SCRN3 Secernin 3 in Chlorocebus sabaeus

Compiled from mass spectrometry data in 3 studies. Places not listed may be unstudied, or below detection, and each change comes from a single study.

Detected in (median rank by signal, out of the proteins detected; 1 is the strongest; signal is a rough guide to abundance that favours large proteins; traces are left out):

- Vero E6 cells	no. 2300 of 5100 (2 studies, 1200 to 3500)
- Vero E6 cells (Chlorocebus sabaeus with Severe acute respiratory syndrome coronavirus 2)	no. 2500 of 5200 (2 studies, 2100 to 3000)
- COS-7 cells	no. 3600 of 7900 (1 study)